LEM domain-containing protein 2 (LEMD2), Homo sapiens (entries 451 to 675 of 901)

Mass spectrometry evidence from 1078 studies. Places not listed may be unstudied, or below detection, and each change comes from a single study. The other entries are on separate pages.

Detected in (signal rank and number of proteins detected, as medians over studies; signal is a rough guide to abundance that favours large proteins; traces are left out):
* EGI-1 cells [no. 2500 of 5800 (1 study)]
* A549-ACE2 cells (Homo sapiens with Severe acute respiratory syndrome-related coronavirus) [no. 2500 of 5700 (1 study)]
* small airway [no. 1700 of 2600 (1 study)]
* trophectoderm stem cells [no. 1800 of 3000 (1 study)]
* infrarenal aorta [no. 1600 of 2300 (1 study)]
* ventricular zone [no. 1700 of 2600 (1 study)]
* RPTEC/TERT1 cells [no. 2100 of 4000 (1 study)]
* skull [no. 2100 of 4200 (2 studies, 2100 to 2200)]
* pluripotent stem cell-derived neurons [no. 2100 of 4100 (1 study)]
* mammary xenograft tumor (Homo sapiens with Mus musculus) [no. 3000 of 8100 (1 study)]
* mature monocyte-derived dendritic cells (Homo sapiens with human herpesvirus 2) [no. 2100 of 3800 (1 study)]
* 1321N1 cells [no. 3400 of 11000 (1 study)]
* iPS cells [no. 2800 of 7100 (2 studies, 2600 to 3000)]
* A-498 cells [no. 2900 of 7400 (1 study)]
* blood neutrophils [no. 2100 of 3800 (7 studies, 1600 to 2700)]
* C3A cells [no. 2000 of 3400 (1 study)]
* DU145 cells [no. 2600 of 6200 (2 studies, 2200 to 3100)]
* HFFF2 cells (Homo sapiens with Human betaherpesvirus 5) [no. 2800 of 6800 (1 study)]
* A549-ACE2 cells (Homo sapiens with Severe acute respiratory syndrome coronavirus 2) [no. 2500 of 5700 (3 studies, 2000 to 3400)]
* OCI-AML3 cells [no. 2400 of 5200 (2 studies, 2100 to 2700)]
* skeletal muscle myotubes [no. 2000 of 3400 (2 studies, 1800 to 2100)]
* HFFF2 cells [no. 2700 of 6700 (1 study)]
* embryonic stem cells [no. 2800 of 7100 (6 studies, 1800 to 4100)]
* MCF7 and T47D cells [no. 2900 of 7400 (1 study)]
* QBI-293 cells [no. 2800 of 7000 (1 study)]
* neural progenitor cells [no. 2900 of 7300 (3 studies, 2300 to 3500)]
* low-grade serous ovarian carcinoma cell lines [no. 2500 of 5500 (1 study)]
* pheochromocytoma cells [no. 2000 of 3600 (1 study)]
* Huh7 cells [no. 2900 of 7400 (9 studies, middle half 2300 to 3400)]
* A549-ACE2 cells [no. 2600 of 5700 (3 studies, 2200 to 3400)]
* UMRC-2 cells [no. 1700 of 2400 (1 study)]
* PNT1A cells [no. 2500 of 5300 (1 study)]
* cortical organoids [no. 2400 of 4900 (3 studies, 1500 to 2500)]
* giant cell tumor of bone cells [no. 2900 of 7000 (1 study)]
* pancreatic β-like cell spheroids [no. 1600 of 2400 (1 study)]
* monocyte-derived mature dendritic cells [no. 2100 of 3900 (1 study)]
* pancreatic ductal adenocarcinoma xenograft (Homo sapiens with Mus musculus) [no. 1800 of 2800 (1 study)]
* QH cells [no. 2000 of 3500 (1 study)]
* aortic valve [no. 2100 of 3800 (1 study)]
* OCI-AML2 cells [no. 2500 of 5200 (2 studies, 2400 to 2500)]
* KGN cells [no. 2200 of 4100 (3 studies, 1800 to 2300)]
* peripheral blood mononuclear cells [no. 2700 of 6100 (4 studies, 1500 to 3200)]
* iPSC-derived microglia [no. 2800 of 6700 (2 studies, 2300 to 3300)]
* iPSC-derived podocytes [no. 2000 of 3400 (1 study)]
* LNCaP cells [no. 2600 of 6000 (7 studies, 1300 to 3100)]
* esophageal epithelium [no. 1700 of 2500 (1 study)]
* MM.1S cells [no. 2600 of 5600 (6 studies, 2400 to 3700)]
* brainstem organoids [no. 1900 of 3000 (1 study)]
* HCT-15 cells [no. 2600 of 5900 (2 studies, 1100 to 4200)]
* WI-38 cells [no. 1700 of 2500 (1 study)]
* RD cells (Homo sapiens with Enterovirus A71) [no. 1800 of 2600 (1 study)]
* SW620 cells [no. 2800 of 6800 (3 studies, 1600 to 2900)]
* PLB-985 cells [no. 2700 of 5900 (1 study)]
* SW480 cells [no. 2900 of 6900 (7 studies, 1100 to 3600)]
* Caco-2 cells (Homo sapiens with Severe acute respiratory syndrome coronavirus 2) [no. 2500 of 5100 (4 studies, 1700 to 3300)]
* left ventricle myocardium [no. 1800 of 2800 (1 study)]
* THP-1 cells (Homo sapiens with Semliki Forest virus) [no. 2400 of 4900 (1 study)]
* BJ-5ta cells [no. 2800 of 6400 (1 study)]
* frontal lobe [no. 1900 of 2900 (1 study)]
* chronic lymphocytic leukemia cells [no. 2200 of 4000 (2 studies, 2000 to 2400)]
* HPNE cells [no. 2400 of 4900 (1 study)]
* peripheral blood leukocytes [no. 2200 of 4100 (1 study)]
* olfactory neuroepithelial cells [no. 1900 of 2900 (1 study)]
* HAP1 cells [no. 2900 of 7100 (9 studies, middle half 2500 to 4300)]
* DLD-1 cells [no. 3300 of 8900 (3 studies, 2700 to 3700)]
* SW1463 cells [no. 3200 of 8600 (1 study)]
* LNCaP AI cells [no. 2900 of 6700 (1 study)]
* aortic smooth muscle cells [no. 2500 of 5300 (1 study)]
* colorectal cancer organoids [no. 2800 of 6300 (2 studies, 2700 to 2900)]
* neuroblastoma cells [no. 2200 of 3800 (1 study)]
* SUM159PT cells [no. 2700 of 6000 (4 studies, 2100 to 3900)]
* SET-2 cells [no. 2700 of 5900 (1 study)]
* K562 cells [no. 2800 of 6200 (15 studies, middle half 2600 to 3100)]
* AMO-1 cells [no. 2600 of 5300 (1 study)]
* ovarian clear cell carcinoma cells [no. 2800 of 6100 (1 study)]
* KCNR cells [no. 3300 of 8700 (1 study)]
* acute myeloid leukemia cells [no. 2300 of 4300 (1 study)]
* MIA PaCa-2 cells [no. 2800 of 6100 (7 studies, 2000 to 4200)]
* peripheral blood leukemia cells [no. 2700 of 5600 (3 studies, 2200 to 3000)]
* colon cancer cells [no. 2800 of 6100 (1 study)]
* OVSAHO cells [no. 2500 of 5000 (1 study)]
* KG-1a cells [no. 2800 of 6000 (1 study)]
* monocyte-derived mature dendritic cells (Homo sapiens with Human alphaherpesvirus 1) [no. 2200 of 3900 (1 study)]
* MNT-1 cells [no. 2700 of 5800 (2 studies, 2400 to 3000)]
* RPE1 cells [no. 2600 of 5100 (2 studies, 1900 to 3200)]
* HT-29 cells [no. 3300 of 8300 (4 studies, 2500 to 3400)]
* dermal microvascular endothelial cells [no. 2900 of 6700 (2 studies, 2700 to 3100)]
* HFFF-TERT fibroblasts [no. 3000 of 6900 (2 studies, 2500 to 3400)]
* bone marrow plasma cells [no. 2500 of 4900 (2 studies)]
* Ewing sarcoma xenograft tumors (Homo sapiens with Mus musculus) [no. 2700 of 5600 (1 study)]
* intestinal epithelial cell monolayers [no. 2700 of 5500 (1 study)]
* KMS-34 cells [no. 2500 of 4700 (1 study)]
* SKM-1 cells [no. 2800 of 6000 (1 study)]
* NALM-6 cells [no. 3300 of 8100 (1 study)]
* cancer cell lines [no. 3000 of 6900 (2 studies, 2100 to 3900)]
* U1 cells (Homo sapiens with Human immunodeficiency virus 1) [no. 2900 of 6400 (1 study)]
* endothelial cells [no. 2400 of 4300 (1 study)]
* ERα-CALUX cells [no. 2500 of 4700 (1 study)]
* HLE-B3 cells [no. 2500 of 4600 (1 study)]
* cytotrophoblast progenitor cells [no. 2000 of 2900 (1 study)]
* LPS141 cells [no. 3000 of 6600 (1 study)]
* SW1990 cells [no. 3100 of 7000 (1 study)]
* HEK293 Flp-In cells [no. 3400 of 8400 (1 study)]
* hepatocyte spheroids [no. 2200 of 3700 (1 study)]
* patient-derived tumoroids [no. 3000 of 6600 (1 study)]
* A2780 cells [no. 2900 of 6300 (2 studies, 2900 to 3000)]
* T cells [no. 2500 of 4400 (5 studies, 2300 to 3000)]
* MO3.13 cells [no. 2100 of 3200 (1 study)]
* monocyte-derived mature dendritic cells (Homo sapiens with Human alphaherpesvirus 2) [no. 2300 of 3900 (1 study)]
* A375R cells [no. 2800 of 5600 (1 study)]
* stratum corneum [no. 2200 of 3500 (1 study)]
* primary hepatocytes [no. 2700 of 5400 (2 studies, 2700 to 2800)]
* lung microvascular endothelial cells [no. 2500 of 4600 (1 study)]
* iPSC-derived midbrain progenitor cells [no. 3100 of 6700 (1 study)]
* HGEK-16 gingival keratinocytes (Homo sapiens with Aggregatibacter aphrophilus) [no. 2200 of 3300 (1 study)]
* paraganglioma [no. 2200 of 3500 (1 study)]
* MV4-11 cells [no. 3100 of 6700 (5 studies, 1900 to 3700)]
* A549 cells (Homo sapiens with Severe acute respiratory syndrome coronavirus 2) [no. 2800 of 5500 (2 studies, 2100 to 3400)]
* brain [no. 2700 of 5100 (3 studies, 2200 to 3100)]
* cultured breast cell line [no. 3100 of 6900 (1 study)]
* NCI-H838 cells [no. 2100 of 3100 (1 study)]
* HCT116 cells [no. 2900 of 6000 (24 studies, middle half 2500 to 3300)]
* HD-MB03 cells [no. 2500 of 4300 (2 studies, 2200 to 2700)]
* Ewing sarcoma cells [no. 3200 of 7300 (1 study)]
* NT2-D1 cells [no. 2600 of 4800 (1 study)]
* cardiac microtissue [no. 2200 of 3300 (1 study)]
* iPSC-derived dopaminergic neurons [no. 3500 of 8800 (1 study)]
* prefrontal cortex [no. 3500 of 8500 (1 study)]
* HFFF-TERT fibroblasts (Homo sapiens with Vaccinia virus) [no. 3200 of 6900 (2 studies, 2600 to 3800)]
* vertebra [no. 2900 of 5700 (1 study)]
* BT-474 cells [no. 3000 of 6100 (3 studies, 2000 to 3700)]
* TEX cells [no. 3200 of 6800 (1 study)]
* LS1034 cells [no. 3400 of 7900 (1 study)]
* gingival fibroblasts (Homo sapiens with Human alphaherpesvirus 1) [no. 2800 of 5200 (1 study)]
* double-positive cells [no. 2900 of 5800 (1 study)]
* HGEK-16 gingival keratinocytes [no. 2200 of 3100 (1 study)]
* brainstem [no. 2500 of 4000 (1 study)]
* neurons [no. 2900 of 5800 (1 study)]
* Panc 10.05 cells [no. 2900 of 5500 (1 study)]
* Kasumi-1 cells [no. 2800 of 5200 (2 studies, 2800 to 2900)]
* SK-N-BE(2)-C cells [no. 2700 of 4700 (1 study)]
* induced regulatory T cells [no. 2300 of 3500 (1 study)]
* epidermis of skin equivalent [no. 2400 of 3700 (1 study)]
* OCI-AML5 cells [no. 3000 of 5900 (1 study)]
* tumor pericytes [no. 2900 of 5600 (1 study)]
* IGROV1 cells [no. 2800 of 5200 (1 study)]
* vertebra bone marrow [no. 2900 of 5400 (1 study)]
* RKO cells [no. 3200 of 6500 (6 studies, 1500 to 4100)]
* HPAC cells [no. 3100 of 6100 (1 study)]
* blood platelets [no. 2600 of 4100 (1 study)]
* CD34+ hematopoietic stem/progenitor cells [no. 3300 of 7000 (1 study)]
* ChiPS4 cells [no. 2500 of 3900 (1 study)]
* pelvis [no. 3000 of 5400 (1 study)]
* liver [no. 2800 of 4800 (13 studies, middle half 2700 to 3100)]
* HGEK-16 gingival keratinocytes (Homo sapiens with Aggregatibacter aphrophilus with Aggregatibacter actinomycetemcomitans) [no. 2300 of 3300 (1 study)]
* MUTZ-3 cells [no. 2600 of 4200 (1 study)]
* SK-N-BE(2) cells [no. 3300 of 6600 (2 studies, 2200 to 4300)]
* low-grade serous ovarian cancer cells [no. 2300 of 3400 (1 study)]
* UM-UC-3 cells [no. 2900 of 5200 (1 study)]
* SD-1 cells [no. 3100 of 5700 (1 study)]
* pancreatic cancer cell lines [no. 2400 of 3500 (1 study)]
* right atrium [no. 2900 of 5200 (2 studies, 2700 to 3200)]
* AML cells [no. 3100 of 5800 (4 studies, 1600 to 4300)]
* neutrophils [no. 2500 of 3800 (2 studies, 1800 to 3200)]
* LP-1 cells [no. 3700 of 8100 (1 study)]
* N/TERT keratinocytes [no. 2800 of 4700 (1 study)]
* HEK293T cells [no. 3300 of 6400 (26 studies, middle half 2800 to 3600)]
* RS4;11 cells [no. 3100 of 5800 (1 study)]
* HEK293A cells [no. 2700 of 4400 (1 study)]
* pelvis bone marrow [no. 3100 of 5500 (1 study)]
* LS174T cells [no. 3200 of 6000 (1 study)]
* OPM-2 cells [no. 3800 of 8100 (1 study)]
* SIG-M5 cells [no. 3200 of 5800 (1 study)]
* sperm [no. 3500 of 6800 (2 studies, 3300 to 3600)]
* THP-1 macrophages (Homo sapiens with Vaccinia virus) [no. 3600 of 7200 (1 study)]
* DKFZ-BT40 cells [no. 3200 of 5600 (1 study)]
* bone marrow stromal stem cells [no. 2600 of 3700 (1 study)]
* urothelial cells [no. 3700 of 7500 (1 study)]
* urothelial cells (Homo sapiens with BK polyomavirus) [no. 3700 of 7500 (1 study)]
* A375 cells [no. 3400 of 6100 (9 studies, middle half 2600 to 3400)]
* perirhinal cortex [no. 3000 of 4900 (1 study)]
* AsPC-1 cells [no. 3500 of 6700 (1 study)]
* HMy2.C1R cells [no. 3800 of 7700 (1 study)]
* HepAD38 cells [no. 2900 of 4400 (1 study)]
* SK-MEL-239 cells [no. 3000 of 4700 (1 study)]
* CA1 region of hippocampus [no. 3200 of 5300 (1 study)]
* left atrium [no. 3200 of 5300 (1 study)]
* nasal epithelium ALI culture (Homo sapiens with Severe acute respiratory syndrome coronavirus 2) [no. 2800 of 4300 (1 study)]
* RPMI-8226 cells [no. 3400 of 6200 (2 studies, 3100 to 3800)]
* K029A cells [no. 3600 of 6600 (1 study)]
* RC-K8 cells [no. 3900 of 7800 (1 study)]
* substantia nigra [no. 3200 of 5200 (1 study)]
* SEM cells [no. 4000 of 8100 (1 study)]
* PEO1 cells [no. 3500 of 6300 (1 study)]
* HEL92.1.7 cells [no. 3400 of 5800 (1 study)]
* intracellular in epithelial cells (Pseudomonas aeruginosa with Homo sapiens) [no. 2900 of 4200 (1 study)]
* renal proximal tubular epithelial cells (Homo sapiens with BK polyomavirus) [no. 3900 of 7500 (1 study)]
* nasal epithelium ALI culture [no. 2900 of 4300 (1 study)]
* ES-2 cells [no. 3100 of 4800 (1 study)]
* stem cell-derived cerebral organoids [no. 3300 of 5600 (1 study)]
* entorhinal cortex [no. 3100 of 4800 (1 study)]
* renal proximal tubular epithelial cells [no. 3900 of 7500 (1 study)]
* pancreatic stellate cells [no. 2900 of 4200 (1 study)]
* high-grade glioma [no. 3100 of 4600 (1 study)]
* SCaBER cells [no. 3300 of 5400 (1 study)]
* hippocampus [no. 3300 of 5300 (1 study)]
* HUVEC-CS cells [no. 3600 of 5900 (1 study)]
* HCCLM3 cells [no. 3500 of 5800 (1 study)]
* IMR-90 cells [no. 4000 of 7500 (1 study)]
* choroid plexus organoids [no. 3900 of 6300 (1 study)]
* UT-7 cells [no. 3700 of 5900 (1 study)]
* LM3 cells [no. 3600 of 5300 (1 study)]
* temporal cortex [no. 3700 of 5300 (1 study)]
* lymphoma cell lines [no. 4900 of 9100 (1 study)]
* OV81.2 cells [no. 4400 of 7200 (1 study)]
* luminal progenitor cells [no. 4000 of 5800 (1 study)]
* hippocampal graft (Homo sapiens with Mus musculus) [no. 4700 of 7600 (1 study)]

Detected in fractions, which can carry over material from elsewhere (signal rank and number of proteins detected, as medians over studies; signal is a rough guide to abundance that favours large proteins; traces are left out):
* foreskin fibroblasts, nucleus [no. 220 of 4500 (1 study)]
* HEK293T cells, REEP5-positive ER membrane vesicles [no. 270 of 3700 (1 study)]
* metastatic melanoma tissue, extracellular vesicles [no. 380 of 6000 (1 study)]
* NCI-H358 tumoroids, extracellular matrix extract [no. 270 of 2500 (1 study)]
* glomerulus, cellular fraction [no. 320 of 2300 (1 study)]
* cerebral cortex, microvessels [no. 530 of 6100 (1 study)]
* NCI-H358 cells in decellularized lung scaffold, extracellular matrix extract (Homo sapiens with Rattus norvegicus) [no. 390 of 3000 (1 study)]
* pancreatic cancer cell lines, nucleus [no. 390 of 2800 (1 study)]